# rpsO Small ribosomal subunit protein uS15 in Pseudomonas aeruginosa [Q9HV58]

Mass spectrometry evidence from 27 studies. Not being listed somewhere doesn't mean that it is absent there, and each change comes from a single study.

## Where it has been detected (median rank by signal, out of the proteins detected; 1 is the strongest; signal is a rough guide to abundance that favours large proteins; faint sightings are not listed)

- intracellular in epithelial cells (Pseudomonas aeruginosa with Homo sapiens): no. 76 of 4200 (1 study)
- cultured cells (Pseudomonas aeruginosa with Pseudomonas phage phiKZ): no. 92 of 3000 (2 studies, 48 to 140)
- cultured cells: no. 150 of 2500 (20 studies, middle half 98 to 340)
- cultured cells (Pseudomonas aeruginosa with Pseudomonas phage WCHPA-P1): no. 340 of 3400 (1 study)

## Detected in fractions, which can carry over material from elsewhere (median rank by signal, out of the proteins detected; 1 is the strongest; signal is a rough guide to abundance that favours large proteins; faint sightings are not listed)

- cultured cells, membranes: no. 31 of 3600 (1 study)
- cultured cells, soluble fraction: no. 58 of 2200 (1 study)
- cultured cells, extracellular vesicles: no. 88 of 1800 (1 study)

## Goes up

- oxaborole-resistant mutant 5 vs wild type, in Pseudomonas aeruginosa cultured in LB medium to early stationary phase: 1.5-fold (n=4)
- oxaborole-resistant mutant 7 vs wild type, in Pseudomonas aeruginosa cultured in LB medium to early stationary phase: 1.6-fold (n=4)
- oxaborole-resistant mutant 10 vs wild type, in Pseudomonas aeruginosa cultured in LB medium to early stationary phase: 1.7-fold (n=4)
- oxaborole-resistant mutant 11 vs wild type, in Pseudomonas aeruginosa cultured in LB medium to early stationary phase: 1.6-fold (n=4)
- nutrient-replete growth vs 48 h nitrogen starvation, in Pseudomonas aeruginosa UCBPP-PA14 cells in MOPS minimal medium: 3.6-fold (n=4)
- 10 µM D3 vs DMSO, in Pseudomonas aeruginosa PAO1 cells: 1.8-fold (n=4)

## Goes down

- hydrogen peroxide (2 h) vs untreated 2 h control, in Pseudomonas aeruginosa clinical isolate LESB58 grown in cation-adjusted Mueller-Hinton broth: 1.7-fold (n=4)
- carbenicillin (4 h) vs untreated 4 h control, in Pseudomonas aeruginosa clinical isolate LESB58 grown in cation-adjusted Mueller-Hinton broth: 1.5-fold (n=4)
- 6 h vs 1 h of growth, in Pseudomonas aeruginosa PA14 liquid cultures: 2.7-fold (n=4)
- 10 h vs 1 h of growth, in Pseudomonas aeruginosa PA14 liquid cultures: 3-fold (n=4)

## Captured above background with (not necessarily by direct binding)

- heme probe IW02 vs DMSO, in probe-labelled, biotin-enriched proteins from Pseudomonas aeruginosa PAO1 cells: 2.1-fold (n=4)